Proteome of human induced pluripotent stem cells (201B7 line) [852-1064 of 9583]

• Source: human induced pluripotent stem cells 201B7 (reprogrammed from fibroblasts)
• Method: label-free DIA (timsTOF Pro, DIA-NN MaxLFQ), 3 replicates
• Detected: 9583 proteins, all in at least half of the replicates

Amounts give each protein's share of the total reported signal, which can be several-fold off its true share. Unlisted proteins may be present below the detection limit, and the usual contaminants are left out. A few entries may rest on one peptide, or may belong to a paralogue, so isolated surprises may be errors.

| rank | gene name | name | share (ppm) |
| --- | --- | --- | --- |
| 852 | CKAP5 | Cytoskeleton-associated protein 5 | 250 |
| 853 | MTREX | Exosome RNA helicase MTR4 | 250 |
| 854 | ARL2 | ADP-ribosylation factor-like protein 2 | 250 |
| 855 | WARS1 | Tryptophan--tRNA ligase, cytoplasmic | 250 |
| 856 | BLVRA | Biliverdin reductase A | 250 |
| 857 | PFDN1 | Prefoldin subunit 1 | 250 |
| 858 | TIMM8B | Mitochondrial import inner membrane translocase subunit Tim8 B | 250 |
| 859 | ZW10 | Centromere/kinetochore protein zw10 homolog | 250 |
| 860 | TOGARAM1 | TOG array regulator of axonemal microtubules protein 1 | 250 |
| 861 | LBR | Delta(14)-sterol reductase LBR | 250 |
| 862 | PRPS2 | Ribose-phosphate pyrophosphokinase 2 | 250 |
| 863 | NXN | Nucleoredoxin | 250 |
| 864 | ACTBL2 | Beta-actin-like protein 2 | 250 |
| 865 | TPM1 | Tropomyosin alpha-1 chain | 250 |
| 866 | RPA3 | Replication protein A 14 kDa subunit | 250 |
| 867 | AK2 | Adenylate kinase 2, mitochondrial | 250 |
| 868 | ARL6IP1 | ADP-ribosylation factor-like protein 6-interacting protein 1 | 250 |
| 869 | GRPEL1 | GrpE protein homolog 1, mitochondrial | 250 |
| 870 | CCAR1 | Cell division cycle and apoptosis regulator protein 1 | 250 |
| 871 | TTC1 | Tetratricopeptide repeat protein 1 | 250 |
| 872 | CSNK2B | Casein kinase II subunit beta | 250 |
| 873 | MLEC | Malectin | 240 |
| 874 | SLC7A5 | Large neutral amino acids transporter small subunit 1 | 240 |
| 875 | PDCD2L | Programmed cell death protein 2-like | 240 |
| 876 | CPSF6 | Cleavage and polyadenylation specificity factor subunit 6 | 240 |
| 877 | SLC7A3 | Cationic amino acid transporter 3 | 240 |
| 878 | USP39 | Ubiquitin carboxyl-terminal hydrolase 39 | 240 |
| 879 | CAPN1 | Calpain-1 catalytic subunit | 240 |
| 880 | DDAH1 | N(G),N(G)-dimethylarginine dimethylaminohydrolase 1 | 240 |
| 881 | DDX39A | ATP-dependent RNA helicase DDX39A | 240 |
| 882 | XPO5 | Exportin-5 | 240 |
| 883 | SURF4 | Surfeit locus protein 4 | 240 |
| 884 | CELF1 | CUGBP Elav-like family member 1 | 240 |
| 885 | RFC3 | Replication factor C subunit 3 | 240 |
| 886 | UGDH | UDP-glucose 6-dehydrogenase | 240 |
| 887 | THY1 | Thy-1 membrane glycoprotein | 240 |
| 888 | SDHB | Succinate dehydrogenase [ubiquinone] iron-sulfur subunit, mitochondrial | 240 |
| 889 | DIAPH1 | Protein diaphanous homolog 1 | 240 |
| 890 | HCFC1 | Host cell factor 1 | 240 |
| 891 | DTD1 | D-aminoacyl-tRNA deacylase 1 | 240 |
| 892 | CORO1B | Coronin-1B | 240 |
| 893 | AMBRA1 | Activating molecule in BECN1-regulated autophagy protein 1 | 240 |
| 894 | HADHA | Trifunctional enzyme subunit alpha, mitochondrial | 240 |
| 895 | EIF3D | Eukaryotic translation initiation factor 3 subunit D | 240 |
| 896 | RRM1 | Ribonucleoside-diphosphate reductase large subunit | 240 |
| 897 | PUS7 | Pseudouridylate synthase 7 homolog | 240 |
| 898 | BACC1 | BPTF-associated chromatin complex component 1 | 240 |
| 899 | ARPC5 | Actin-related protein 2/3 complex subunit 5 | 240 |
| 900 | SRSF6 | Serine/arginine-rich splicing factor 6 | 240 |
| 901 | LMAN2 | Vesicular integral-membrane protein VIP36 | 240 |
| 902 | ATP5MK | ATP synthase F(0) complex subunit k, mitochondrial | 240 |
| 903 | HK2 | Hexokinase-2 | 240 |
| 904 | DNMT3B | DNA (cytosine-5)-methyltransferase 3B | 240 |
| 905 | SMC3 | Structural maintenance of chromosomes protein 3 | 240 |
| 906 | SFXN1 | Sideroflexin-1 | 230 |
| 907 | TEX10 | Testis-expressed protein 10 | 230 |
| 908 | PUF60 | Poly(U)-binding-splicing factor PUF60 | 230 |
| 909 | PITHD1 | PITH domain-containing protein 1 | 230 |
| 910 | ACACA | Acetyl-CoA carboxylase 1 | 230 |
| 911 | MOGS | Mannosyl-oligosaccharide glucosidase | 230 |
| 912 | RNMT | mRNA cap guanine-N(7) methyltransferase | 230 |
| 913 | SRRT | Serrate RNA effector molecule homolog | 230 |
| 914 | SLC25A12 | Electrogenic aspartate/glutamate antiporter SLC25A12, mitochondrial | 230 |
| 915 | LSM7 | U6 snRNA-associated Sm-like protein LSm7 | 230 |
| 916 | ADAR | Double-stranded RNA-specific adenosine deaminase | 230 |
| 917 | SEC63 | Translocation protein SEC63 homolog | 230 |
| 918 | HSD17B10 | 3-hydroxyacyl-CoA dehydrogenase type-2 | 230 |
| 919 | RAB28 | Ras-related protein Rab-28 | 230 |
| 920 | CKMT1A | Creatine kinase U-type, mitochondrial | 230 |
| 921 | POR | NADPH--cytochrome P450 reductase | 230 |
| 922 | NDUFAF2 | NADH dehydrogenase [ubiquinone] 1 alpha subcomplex assembly factor 2 | 230 |
| 923 | PWP1 | Periodic tryptophan protein 1 homolog | 230 |
| 924 | TIMM50 | Mitochondrial import inner membrane translocase subunit TIM50 | 230 |
| 925 | FXR1 | RNA-binding protein FXR1 | 230 |
| 926 | TFAM | Transcription factor A, mitochondrial | 230 |
| 927 | SLC25A11 | Mitochondrial 2-oxoglutarate/malate carrier protein | 230 |
| 928 | FKBP1A | Peptidyl-prolyl cis-trans isomerase FKBP1A | 230 |
| 929 | SERBP1 | SERPINE1 mRNA-binding protein 1 | 230 |
| 930 | ACADS | Short-chain specific acyl-CoA dehydrogenase, mitochondrial | 230 |
| 931 | CPSF1 | Cleavage and polyadenylation specificity factor subunit 1 | 230 |
| 932 | LUC7L | Putative RNA-binding protein Luc7-like 1 | 230 |
| 933 | KIF2C | Kinesin-like protein KIF2C | 230 |
| 934 | CTBP2 | C-terminal-binding protein 2 | 230 |
| 935 | MCTS1 | Malignant T-cell-amplified sequence 1 | 230 |
| 936 | PIN4 | Peptidyl-prolyl cis-trans isomerase NIMA-interacting 4 | 230 |
| 937 | ATP5PF | ATP synthase peripheral stalk subunit F6, mitochondrial | 230 |
| 938 | SLC25A1 | Tricarboxylate transport protein, mitochondrial | 230 |
| 939 | BCAT1 | Branched-chain-amino-acid aminotransferase, cytosolic | 230 |
| 940 | GTPBP4 | GTP-binding protein 4 | 230 |
| 941 | TPP2 | Tripeptidyl-peptidase 2 | 230 |
| 942 | QKI | KH domain-containing RNA-binding protein QKI | 230 |
| 943 | USP9X | Ubiquitin carboxyl-terminal hydrolase 9X | 230 |
| 944 | LIG3 | DNA ligase 3 | 230 |
| 945 | NDUFS1 | NADH-ubiquinone oxidoreductase 75 kDa subunit, mitochondrial | 230 |
| 946 | ENAH | Protein enabled homolog | 230 |
| 947 | HIGD1A | HIG1 domain family member 1A, mitochondrial | 230 |
| 948 | ACACB | Acetyl-CoA carboxylase 2 | 220 |
| 949 | KPNA6 | Importin subunit alpha-7 | 220 |
| 950 | PDCD11 | Protein RRP5 homolog | 220 |
| 951 | FADS2 | Acyl-CoA 6-desaturase | 220 |
| 952 | ACO2 | Aconitate hydratase, mitochondrial | 220 |
| 953 | LMAN1 | Protein ERGIC-53 | 220 |
| 954 | NUMA1 | Nuclear mitotic apparatus protein 1 | 220 |
| 955 | SKIC8 | Superkiller complex protein 8 | 220 |
| 956 | SEC61G | Protein transport protein Sec61 subunit gamma | 220 |
| 957 | RPA2 | Replication protein A 32 kDa subunit | 220 |
| 958 | TBCB | Tubulin-folding cofactor B | 220 |
| 959 | ARL1 | ADP-ribosylation factor-like protein 1 | 220 |
| 960 | USP11 | Ubiquitin carboxyl-terminal hydrolase 11 | 220 |
| 961 | MAP1S | Microtubule-associated protein 1S | 220 |
| 962 | NPC2 | NPC intracellular cholesterol transporter 2 | 220 |
| 963 | DHCR7 | 7-dehydrocholesterol reductase | 220 |
| 964 | TSR1 | Pre-rRNA-processing protein TSR1 homolog | 220 |
| 965 | CHORDC1 | Cysteine and histidine-rich domain-containing protein 1 | 220 |
| 966 | NSUN2 | RNA cytosine C(5)-methyltransferase NSUN2 | 220 |
| 967 | EXOSC10 | Exosome complex component 10 | 220 |
| 968 | PDCD10 | Programmed cell death protein 10 | 220 |
| 969 | COX6B1 | Cytochrome c oxidase subunit 6B1 | 220 |
| 970 | CYC1 | Cytochrome c1, heme protein, mitochondrial | 220 |
| 971 | PGRMC2 | Membrane-associated progesterone receptor component 2 | 220 |
| 972 | PRRC2C | Protein PRRC2C | 220 |
| 973 | SRSF10 | Serine/arginine-rich splicing factor 10 | 220 |
| 974 | GPS1 | COP9 signalosome complex subunit 1 | 220 |
| 975 | C11orf98 | Uncharacterized protein C11orf98 | 220 |
| 976 | RANGAP1 | Ran GTPase-activating protein 1 | 220 |
| 977 | VIM | Vimentin | 220 |
| 978 | NDUFB4 | NADH dehydrogenase [ubiquinone] 1 beta subcomplex subunit 4 | 220 |
| 979 | CSTF3 | Cleavage stimulation factor subunit 3 | 220 |
| 980 | COPB2 | Coatomer subunit beta' | 220 |
| 981 | SERPINB9 | Serpin B9 | 220 |
| 982 | NAA50 | N-alpha-acetyltransferase 50 | 220 |
| 983 | MESD | LRP chaperone MESD | 220 |
| 984 | NUDCD2 | NudC domain-containing protein 2 | 220 |
| 985 | AKAP12 | A-kinase anchor protein 12 | 220 |
| 986 | PDHB | Pyruvate dehydrogenase E1 component subunit beta, mitochondrial | 220 |
| 987 | SAFB2 | Scaffold attachment factor B2 | 220 |
| 988 | GRWD1 | Glutamate-rich WD repeat-containing protein 1 | 220 |
| 989 | TOMM40 | Mitochondrial import receptor subunit TOM40 homolog | 220 |
| 990 | ECHS1 | Enoyl-CoA hydratase, mitochondrial | 220 |
| 991 | PRIM2 | DNA primase large subunit | 220 |
| 992 | S100A13 | Protein S100-A13 | 220 |
| 993 | TRA2A | Transformer-2 protein homolog alpha | 220 |
| 994 | CSRP2 | Cysteine and glycine-rich protein 2 | 220 |
| 995 | RRS1 | Ribosome biogenesis regulatory protein homolog | 220 |
| 996 | IDI1 | Isopentenyl-diphosphate Delta-isomerase 1 | 220 |
| 997 | DDX46 | Probable ATP-dependent RNA helicase DDX46 | 220 |
| 998 | USP10 | Ubiquitin carboxyl-terminal hydrolase 10 | 220 |
| 999 | ALDH2 | Aldehyde dehydrogenase, mitochondrial | 220 |
| 1000 | DRG2 | Developmentally-regulated GTP-binding protein 2 | 220 |
| 1001 | DDX50 | ATP-dependent RNA helicase DDX50 | 220 |
| 1002 | CSNK2A1 | Casein kinase II subunit alpha | 210 |
| 1003 | CIRBP | Cold-inducible RNA-binding protein | 210 |
| 1004 | PPP2CA | Serine/threonine-protein phosphatase 2A catalytic subunit alpha isoform | 210 |
| 1005 | EEF1D | Elongation factor 1-delta | 210 |
| 1006 | UQCRC1 | Cytochrome b-c1 complex subunit 1, mitochondrial | 210 |
| 1007 | STT3B | Dolichyl-diphosphooligosaccharide--protein glycosyltransferase subunit STT3B | 210 |
| 1008 | ACAA2 | 3-ketoacyl-CoA thiolase, mitochondrial | 210 |
| 1009 | CHD4 | Chromodomain-helicase-DNA-binding protein 4 | 210 |
| 1010 | KIF5B | Kinesin-1 heavy chain | 210 |
| 1011 | PPP4C | Serine/threonine-protein phosphatase 4 catalytic subunit | 210 |
| 1012 | HARS2 | Histidine--tRNA ligase, mitochondrial | 210 |
| 1013 | GPC4 | Glypican-4 | 210 |
| 1014 | SALL4 | Sal-like protein 4 | 210 |
| 1015 | RDH11 | Retinol dehydrogenase 11 | 210 |
| 1016 | PYCR2 | Pyrroline-5-carboxylate reductase 2 | 210 |
| 1017 | CD2AP | CD2-associated protein | 210 |
| 1018 | VPS26A | Vacuolar protein sorting-associated protein 26A | 210 |
| 1019 | TUBB3 | Tubulin beta-3 chain | 210 |
| 1020 | VMA21 | Vacuolar ATPase assembly integral membrane protein VMA21 | 210 |
| 1021 | DKC1 | H/ACA ribonucleoprotein complex subunit DKC1 | 210 |
| 1022 | TUBB8 | Tubulin beta-8 chain | 210 |
| 1023 | PCK2 | Phosphoenolpyruvate carboxykinase [GTP], mitochondrial | 210 |
| 1024 | SARS1 | Serine--tRNA ligase, cytoplasmic | 210 |
| 1025 | CDC123 | Translation initiation factor eIF2 assembly protein | 210 |
| 1026 | PNN | Pinin | 210 |
| 1027 | ESRP1 | Epithelial splicing regulatory protein 1 | 210 |
| 1028 | EIF2S1 | Eukaryotic translation initiation factor 2 subunit 1 | 210 |
| 1029 | UGGT1 | UDP-glucose:glycoprotein glucosyltransferase 1 | 210 |
| 1030 | NUP133 | Nuclear pore complex protein Nup133 | 210 |
| 1031 | THOC6 | THO complex subunit 6 | 210 |
| 1032 | ACOT13 | Acyl-coenzyme A thioesterase 13 | 210 |
| 1033 | IST1 | IST1 homolog | 210 |
| 1034 | MAP1LC3A | Microtubule-associated protein 1 light chain 3 alpha | 210 |
| 1035 | RBBP4 | Histone-binding protein RBBP4 | 210 |
| 1036 | TMEM97 | Sigma intracellular receptor 2 | 210 |
| 1037 | SCO1 | Protein SCO1 homolog, mitochondrial | 210 |
| 1038 | WDR36 | WD repeat-containing protein 36 | 210 |
| 1039 | CRABP2 | Cellular retinoic acid-binding protein 2 | 210 |
| 1040 | HSPA2 | Heat shock-related 70 kDa protein 2 | 210 |
| 1041 | UBR4 | E3 ubiquitin-protein ligase UBR4 | 210 |
| 1042 | NUP210 | Nuclear pore membrane glycoprotein 210 | 210 |
| 1043 | CNOT1 | CCR4-NOT transcription complex subunit 1 | 210 |
| 1044 | EXOSC5 | Exosome complex component RRP46 | 210 |
| 1045 | ACSL4 | Long-chain-fatty-acid--CoA ligase 4 | 210 |
| 1046 | ENOPH1 | Enolase-phosphatase E1 | 210 |
| 1047 | RBM12 | RNA-binding protein 12 | 210 |
| 1048 | KIF11 | Kinesin-like protein KIF11 | 210 |
| 1049 | PLAA | Phospholipase A-2-activating protein | 200 |
| 1050 | NUP88 | Nuclear pore complex protein Nup88 | 200 |
| 1051 | NLRP2 | NACHT, LRR and PYD domains-containing protein 2 | 200 |
| 1052 | ENO2 | Gamma-enolase | 200 |
| 1053 | RDX | Radixin | 200 |
| 1054 | EPCAM | Epithelial cell adhesion molecule | 200 |
| 1055 | HUWE1 | E3 ubiquitin-protein ligase HUWE1 | 200 |
| 1056 | MAPK1 | Mitogen-activated protein kinase 1 | 200 |
| 1057 | CDC5L | Cell division cycle 5-like protein | 200 |
| 1058 | ACAT1 | Acetyl-CoA acetyltransferase, mitochondrial | 200 |
| 1059 | MPDU1 | Mannose-P-dolichol utilization defect 1 protein | 200 |
| 1060 | PTMS | Parathymosin | 200 |
| 1061 | RBX1 | E3 ubiquitin-protein ligase RBX1 | 200 |
| 1062 | UBXN7 | UBX domain-containing protein 7 | 200 |
| 1063 | RAB2A | Ras-related protein Rab-2A | 200 |
| 1064 | DNAJC8 | DnaJ homolog subfamily C member 8 | 200 |